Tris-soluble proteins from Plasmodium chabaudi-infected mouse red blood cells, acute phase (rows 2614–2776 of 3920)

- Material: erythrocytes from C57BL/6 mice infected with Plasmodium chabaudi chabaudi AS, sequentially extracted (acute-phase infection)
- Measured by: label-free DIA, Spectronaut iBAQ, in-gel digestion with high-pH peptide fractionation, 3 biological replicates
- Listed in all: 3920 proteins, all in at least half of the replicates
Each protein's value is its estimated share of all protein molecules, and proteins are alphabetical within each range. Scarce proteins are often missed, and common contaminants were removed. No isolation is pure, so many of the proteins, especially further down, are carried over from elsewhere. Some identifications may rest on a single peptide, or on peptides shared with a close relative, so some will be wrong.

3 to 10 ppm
{"symbol": "Abcb7", "name": "Iron-sulfur clusters transporter ABCB7, mitochondrial", "organism": "Mus musculus"}
{"symbol": "Ak1", "name": "Adenylate kinase isoenzyme 1", "organism": "Mus musculus"}
{"symbol": "Ankrd13a", "name": "Ankyrin repeat domain-containing protein 13A", "organism": "Mus musculus"}
{"symbol": "Ap3m1", "name": "AP-3 complex subunit mu-1", "organism": "Mus musculus"}
{"symbol": "Apoe", "name": "Apolipoprotein E", "organism": "Mus musculus"}
{"symbol": "Arfgef1", "name": "Brefeldin A-inhibited guanine nucleotide-exchange protein 1", "organism": "Mus musculus"}
{"symbol": "Armc10", "name": "Armadillo repeat-containing protein 10", "organism": "Mus musculus"}
{"symbol": "Atp11c", "name": "Phospholipid-transporting ATPase 11C", "organism": "Mus musculus"}
{"symbol": "Atp2c1", "name": "Calcium-transporting ATPase type 2C member 1", "organism": "Mus musculus"}
{"symbol": "Bag5", "name": "BAG family molecular chaperone regulator 5", "organism": "Mus musculus"}
{"symbol": "Bag6", "name": "Large proline-rich protein BAG6", "organism": "Mus musculus"}
{"symbol": "Banf1", "name": "Barrier-to-autointegration factor", "organism": "Mus musculus"}
{"symbol": "Btd", "name": "Biotinidase", "organism": "Mus musculus"}
{"symbol": "Cbr2", "name": "Carbonyl reductase [NADPH] 2", "organism": "Mus musculus"}
{"symbol": "Ccdc6", "name": "Coiled-coil domain-containing protein 6", "organism": "Mus musculus"}
{"symbol": "Cd151", "name": "CD151 antigen", "organism": "Mus musculus"}
{"symbol": "Cdipt", "name": "CDP-diacylglycerol--inositol 3-phosphatidyltransferase", "organism": "Mus musculus"}
{"symbol": "Clptm1", "name": "Putative lipid scramblase CLPTM1", "organism": "Mus musculus"}
{"symbol": "Coq5", "name": "2-methoxy-6-polyprenyl-1,4-benzoquinol methylase, mitochondrial", "organism": "Mus musculus"}
{"symbol": "Ddah2", "name": "Putative hydrolase DDAH2", "organism": "Mus musculus"}
{"symbol": "Dok1", "name": "Docking protein 1", "organism": "Mus musculus"}
{"symbol": "FAM120A", "name": "Constitutive coactivator of PPAR-gamma-like protein 1", "organism": "Mus musculus"}
{"symbol": "Fasn", "name": "Fatty acid synthase", "organism": "Mus musculus"}
{"symbol": "FEN1", "name": "Flap endonuclease 1", "organism": "Plasmodium chabaudi"}
{"symbol": "Fgr", "name": "Tyrosine-protein kinase Fgr", "organism": "Mus musculus"}
{"symbol": "Foxred1", "name": "FAD-dependent oxidoreductase domain-containing protein 1", "organism": "Mus musculus"}
{"symbol": "Gid8", "name": "Glucose-induced degradation protein 8 homolog", "organism": "Mus musculus"}
{"symbol": "Glipr2", "name": "Golgi-associated plant pathogenesis-related protein 1", "organism": "Mus musculus"}
{"symbol": "Gmppa", "name": "Mannose-1-phosphate guanylyltransferase regulatory subunit alpha", "organism": "Mus musculus"}
{"symbol": "Gmpr2", "name": "GMP reductase 2", "organism": "Mus musculus"}
{"symbol": "Gpm6b", "name": "Neuronal membrane glycoprotein M6-b", "organism": "Mus musculus"}
{"symbol": "Gss", "name": "Glutathione synthetase", "organism": "Mus musculus"}
{"symbol": "Gusb", "name": "Beta-glucuronidase", "organism": "Mus musculus"}
{"symbol": "Hectd3", "name": "E3 ubiquitin-protein ligase HECTD3", "organism": "Mus musculus"}
{"symbol": "Hint1", "name": "Adenosine 5'-monophosphoramidase HINT1", "organism": "Mus musculus"}
{"symbol": "Hps1", "name": "BLOC-3 complex member HPS1", "organism": "Mus musculus"}
{"symbol": "Hpx", "name": "Hemopexin", "organism": "Mus musculus"}
{"symbol": "Hsd17b12", "name": "Very-long-chain 3-oxoacyl-CoA reductase", "organism": "Mus musculus"}
{"symbol": "Igbp1", "name": "Immunoglobulin-binding protein 1", "organism": "Mus musculus"}
{"symbol": "Iqsec1", "name": "IQ motif and SEC7 domain-containing protein 1", "organism": "Mus musculus"}
{"symbol": "Kng1", "name": "Kininogen-1", "organism": "Mus musculus"}
{"symbol": "Leprot", "name": "Leptin receptor gene-related protein", "organism": "Mus musculus"}
{"symbol": "Map2k4", "name": "Dual specificity mitogen-activated protein kinase kinase 4", "organism": "Mus musculus"}
{"symbol": "Mcpt4", "name": "Mast cell protease 4", "organism": "Mus musculus"}
{"symbol": "Mfsd2b", "name": "Sphingosine-1-phosphate transporter MFSD2B", "organism": "Mus musculus"}
{"symbol": "Mpl", "name": "Thrombopoietin receptor", "organism": "Mus musculus"}
{"symbol": "Mrps31", "name": "Small ribosomal subunit protein mS31", "organism": "Mus musculus"}
{"symbol": "Naprt", "name": "Nicotinate phosphoribosyltransferase", "organism": "Mus musculus"}
{"symbol": "Ncl", "name": "Nucleolin", "organism": "Mus musculus"}
{"symbol": "Nomo1", "name": "BOS complex subunit NOMO1", "organism": "Mus musculus"}
{"symbol": "Nono", "name": "Non-POU domain-containing octamer-binding protein", "organism": "Mus musculus"}
{"symbol": "Nsun4", "name": "5-cytosine rRNA methyltransferase NSUN4", "organism": "Mus musculus"}
{"symbol": "Nudt5", "name": "ADP-sugar pyrophosphatase", "organism": "Mus musculus"}
{"symbol": "Nup93", "name": "Nuclear pore complex protein Nup93", "organism": "Mus musculus"}
{"symbol": "Osbpl1a", "name": "Oxysterol-binding protein-related protein 1", "organism": "Mus musculus"}
{"symbol": "Pacs1", "name": "Phosphofurin acidic cluster sorting protein 1", "organism": "Mus musculus"}
{"symbol": "PCHAS_0112400", "name": "AP-3 complex subunit beta, putative", "organism": "Plasmodium chabaudi"}
{"symbol": "PCHAS_0112600", "name": "syntaxin-binding protein, putative", "organism": "Plasmodium chabaudi"}
{"symbol": "PCHAS_0206100", "name": "FtsJ-like methyltransferase, putative", "organism": "Plasmodium chabaudi"}
{"symbol": "PCHAS_0207100", "name": "4-hydroxy-3-methylbut-2-enyl diphosphate reductase, putative", "organism": "Plasmodium chabaudi"}
{"symbol": "PCHAS_0312900", "name": "RTR1 domain-containing protein, putative", "organism": "Plasmodium chabaudi"}
{"symbol": "PCHAS_0402000", "name": "serine/threonine protein kinase, putative", "organism": "Plasmodium chabaudi"}
{"symbol": "PCHAS_0410200", "name": "phosphatidylinositol 3- and 4-kinase, putative", "organism": "Plasmodium chabaudi"}
{"symbol": "PCHAS_0602300", "name": "fam-a protein", "organism": "Plasmodium chabaudi"}
{"symbol": "PCHAS_0606200", "name": "targeted glyoxalase II, putative", "organism": "Plasmodium chabaudi"}
{"symbol": "PCHAS_0607500", "name": "pre-rRNA-processing protein ESF1, putative", "organism": "Plasmodium chabaudi"}
{"symbol": "PCHAS_0615400", "name": "RNA-binding protein, putative", "organism": "Plasmodium chabaudi"}
{"symbol": "PCHAS_0620500", "name": "ATP-dependent DNA helicase DDX31, putative", "organism": "Plasmodium chabaudi"}
{"symbol": "PCHAS_0731100", "name": "fam-a protein", "organism": "Plasmodium chabaudi"}
{"symbol": "PCHAS_0803000", "name": "mRNA cap guanine-N7 methyltransferase, putative", "organism": "Plasmodium chabaudi"}
{"symbol": "PCHAS_0811100", "name": "conserved protein, unknown function", "organism": "Plasmodium chabaudi"}
{"symbol": "PCHAS_0815600", "name": "met-10+ like protein, putative", "organism": "Plasmodium chabaudi"}
{"symbol": "PCHAS_0832200", "name": "nucleolar protein Nop52, putative", "organism": "Plasmodium chabaudi"}
{"symbol": "PCHAS_0835000", "name": "conserved Plasmodium protein, unknown function", "organism": "Plasmodium chabaudi"}
{"symbol": "PCHAS_0910900", "name": "GTPase-activating protein, putative", "organism": "Plasmodium chabaudi"}
{"symbol": "PCHAS_0915200", "name": "acyl-CoA-binding protein, putative", "organism": "Plasmodium chabaudi"}
{"symbol": "PCHAS_0919200", "name": "calcium-dependent protein kinase 7, putative", "organism": "Plasmodium chabaudi"}
{"symbol": "PCHAS_0928800", "name": "RNA-binding protein s1, putative", "organism": "Plasmodium chabaudi"}
{"symbol": "PCHAS_0932200", "name": "DNA-directed RNA polymerase I subunit RPA2, putative", "organism": "Plasmodium chabaudi"}
{"symbol": "PCHAS_1001400", "name": "conserved Plasmodium protein, unknown function", "organism": "Plasmodium chabaudi"}
{"symbol": "PCHAS_1003500", "name": "6-cysteine protein P41, putative", "organism": "Plasmodium chabaudi"}
{"symbol": "PCHAS_1003600", "name": "ATP-dependent RNA helicase DDX51, putative", "organism": "Plasmodium chabaudi"}
{"symbol": "PCHAS_1003700", "name": "protein transport protein Sec24B, putative", "organism": "Plasmodium chabaudi"}
{"symbol": "PCHAS_1010600", "name": "ribonuclease H2 subunit B, putative", "organism": "Plasmodium chabaudi"}
{"symbol": "PCHAS_1014300", "name": "large subunit GTPase 1, putative", "organism": "Plasmodium chabaudi"}
{"symbol": "PCHAS_1023100", "name": "mannose-1-phosphate guanyltransferase, putative", "organism": "Plasmodium chabaudi"}
{"symbol": "PCHAS_1024600", "name": "conserved Plasmodium protein, unknown function", "organism": "Plasmodium chabaudi"}
{"symbol": "PCHAS_1109100", "name": "phosphatidylinositol 4-kinase, putative", "organism": "Plasmodium chabaudi"}
{"symbol": "PCHAS_1119800", "name": "mRNA-binding protein PUF3, putative", "organism": "Plasmodium chabaudi"}
{"symbol": "PCHAS_1123800", "name": "conserved Plasmodium protein, unknown function", "organism": "Plasmodium chabaudi"}
{"symbol": "PCHAS_1125400", "name": "ankyrin-repeat protein, putative", "organism": "Plasmodium chabaudi"}
{"symbol": "PCHAS_1128100", "name": "cullin-like protein, putative", "organism": "Plasmodium chabaudi"}
{"symbol": "PCHAS_1146900", "name": "fam-a protein", "organism": "Plasmodium chabaudi"}
{"symbol": "PCHAS_1201800", "name": "conserved Plasmodium protein, unknown function", "organism": "Plasmodium chabaudi"}
{"symbol": "PCHAS_1214100", "name": "FAD synthetase, putative", "organism": "Plasmodium chabaudi"}
{"symbol": "PCHAS_1215300", "name": "Rab3 GTPase-activating protein non-catalytic subunit, putative", "organism": "Plasmodium chabaudi"}
{"symbol": "PCHAS_1217600", "name": "ATP-dependent RNA helicase DDX42, putative", "organism": "Plasmodium chabaudi"}
{"symbol": "PCHAS_1235500", "name": "protein phosphatase PPM9, putative", "organism": "Plasmodium chabaudi"}
{"symbol": "PCHAS_1315000", "name": "multidrug resistance protein 2, putative", "organism": "Plasmodium chabaudi"}
{"symbol": "PCHAS_1321200", "name": "conserved Plasmodium protein, unknown function", "organism": "Plasmodium chabaudi"}
{"symbol": "PCHAS_1323300", "name": "conserved Plasmodium protein, unknown function", "organism": "Plasmodium chabaudi"}
{"symbol": "PCHAS_1325600", "name": "zinc finger protein, putative", "organism": "Plasmodium chabaudi"}
{"symbol": "PCHAS_1330400", "name": "fam-a protein", "organism": "Plasmodium chabaudi"}
{"symbol": "PCHAS_1332600", "name": "serine/threonine protein phosphatase UIS2, putative", "organism": "Plasmodium chabaudi"}
{"symbol": "PCHAS_1333300", "name": "ribonuclease Z, putative", "organism": "Plasmodium chabaudi"}
{"symbol": "PCHAS_1334100", "name": "protein phosphatase containing kelch-like domains, putative", "organism": "Plasmodium chabaudi"}
{"symbol": "PCHAS_1347200", "name": "conserved Plasmodium protein, unknown function", "organism": "Plasmodium chabaudi"}
{"symbol": "PCHAS_1355400", "name": "mitochondrial intermediate peptidase, putative", "organism": "Plasmodium chabaudi"}
{"symbol": "PCHAS_1358300", "name": "nucleolar complex protein 2, putative", "organism": "Plasmodium chabaudi"}
{"symbol": "PCHAS_1362400", "name": "conserved Plasmodium protein, unknown function", "organism": "Plasmodium chabaudi"}
{"symbol": "PCHAS_1405700", "name": "translational activator GCN1, putative", "organism": "Plasmodium chabaudi"}
{"symbol": "PCHAS_1415000", "name": "pinin/SDK/MemA domain-containing protein, putative", "organism": "Plasmodium chabaudi"}
{"symbol": "PCHAS_1422600", "name": "conserved Plasmodium protein, unknown function", "organism": "Plasmodium chabaudi"}
{"symbol": "PCHAS_1428000", "name": "CCR4-associated factor 1, putative", "organism": "Plasmodium chabaudi"}
{"symbol": "PCHAS_1454100", "name": "conserved Plasmodium protein, unknown function", "organism": "Plasmodium chabaudi"}
{"symbol": "Pcyox1l", "name": "Prenylcysteine oxidase 1-like", "organism": "Mus musculus"}
{"symbol": "Pfdn2", "name": "Prefoldin subunit 2", "organism": "Mus musculus"}
{"symbol": "Pik3c2a", "name": "Phosphatidylinositol 4-phosphate 3-kinase C2 domain-containing subunit alpha", "organism": "Mus musculus"}
{"symbol": "Plxna4", "name": "Plexin-A4", "organism": "Mus musculus"}
{"symbol": "Ppp2ca", "name": "Serine/threonine-protein phosphatase 2A catalytic subunit alpha isoform", "organism": "Mus musculus"}
{"symbol": "Ppt1", "name": "Palmitoyl-protein thioesterase 1", "organism": "Mus musculus"}
{"symbol": "Prcp", "name": "Lysosomal Pro-X carboxypeptidase", "organism": "Mus musculus"}
{"symbol": "Prdm16", "name": "Histone-lysine N-methyltransferase PRDM16", "organism": "Mus musculus"}
{"symbol": "Preb", "name": "Guanine nucleotide-exchange factor SEC12", "organism": "Mus musculus"}
{"symbol": "Ptpn12", "name": "Tyrosine-protein phosphatase non-receptor type 12", "organism": "Mus musculus"}
{"symbol": "Pzp", "name": "Pregnancy zone protein", "organism": "Mus musculus"}
{"symbol": "Rab29", "name": "Ras-related protein Rab-7L1", "organism": "Mus musculus"}
{"symbol": "Rap2c", "name": "Ras-related protein Rap-2c", "organism": "Mus musculus"}
{"symbol": "Rcn1", "name": "Reticulocalbin-1", "organism": "Mus musculus"}
{"symbol": "Rdh13", "name": "Retinol dehydrogenase 13", "organism": "Mus musculus"}
{"symbol": "Rpl22l1", "name": "Ribosomal protein eL22-like 1", "organism": "Mus musculus"}
{"symbol": "Sdf2", "name": "Stromal cell-derived factor 2", "organism": "Mus musculus"}
{"symbol": "Sec23a", "name": "Protein transport protein Sec23A", "organism": "Mus musculus"}
{"symbol": "Sec31a", "name": "Protein transport protein Sec31A", "organism": "Mus musculus"}
{"symbol": "Sec61b", "name": "Protein transport protein Sec61 subunit beta", "organism": "Mus musculus"}
{"symbol": "Sema4d", "name": "Semaphorin-4D", "organism": "Mus musculus"}
{"symbol": "Serpinc1", "name": "Antithrombin-III", "organism": "Mus musculus"}
{"symbol": "Serpinh1", "name": "Serpin H1", "organism": "Mus musculus"}
{"symbol": "Sgpl1", "name": "Sphingosine-1-phosphate lyase 1", "organism": "Mus musculus"}
{"symbol": "Sh3bgrl2", "name": "SH3 domain-binding glutamic acid-rich-like protein 2", "organism": "Mus musculus"}
{"symbol": "Shc1", "name": "SHC-transforming protein 1", "organism": "Mus musculus"}
{"symbol": "Slc16a3", "name": "Monocarboxylate transporter 4", "organism": "Mus musculus"}
{"symbol": "Slc25a39", "name": "Mitochondrial glutathione transporter SLC25A39", "organism": "Mus musculus"}
{"symbol": "Slc38a5", "name": "Sodium-coupled neutral amino acid transporter 5", "organism": "Mus musculus"}
{"symbol": "Slmap", "name": "Sarcolemmal membrane-associated protein", "organism": "Mus musculus"}
{"symbol": "Spg21", "name": "Maspardin", "organism": "Mus musculus"}
{"symbol": "Srprb", "name": "Signal recognition particle receptor subunit beta", "organism": "Mus musculus"}
{"symbol": "Stxbp5", "name": "Syntaxin-binding protein 5", "organism": "Mus musculus"}
{"symbol": "Sugt1", "name": "Protein SGT1 homolog", "organism": "Mus musculus"}
{"symbol": "Tesc", "name": "Calcineurin B homologous protein 3", "organism": "Mus musculus"}
{"symbol": "Thop1", "name": "Thimet oligopeptidase", "organism": "Mus musculus"}
{"symbol": "Tial1", "name": "Nucleolysin TIAR", "organism": "Mus musculus"}
{"symbol": "Tm9sf3", "name": "Transmembrane 9 superfamily member 3", "organism": "Mus musculus"}
{"symbol": "Tm9sf4", "name": "Transmembrane 9 superfamily member 4", "organism": "Mus musculus"}
{"symbol": "Tmem63a", "name": "Mechanosensitive cation channel TMEM63A", "organism": "Mus musculus"}
{"symbol": "Tmem9b", "name": "Transmembrane protein 9B", "organism": "Mus musculus"}
{"symbol": "Tnik", "name": "Traf2 and NCK-interacting protein kinase", "organism": "Mus musculus"}
{"symbol": "Tpcn1", "name": "Two pore calcium channel protein 1", "organism": "Mus musculus"}
{"symbol": "Ubap2l", "name": "Ubiquitin-associated protein 2-like", "organism": "Mus musculus"}
{"symbol": "Ufl1", "name": "E3 UFM1-protein ligase 1", "organism": "Mus musculus"}
{"symbol": "Vav1", "name": "Proto-oncogene vav", "organism": "Mus musculus"}
{"symbol": "Wipi1", "name": "WD repeat domain phosphoinositide-interacting protein 1", "organism": "Mus musculus"}
{"symbol": "Xpo4", "name": "Exportin-4", "organism": "Mus musculus"}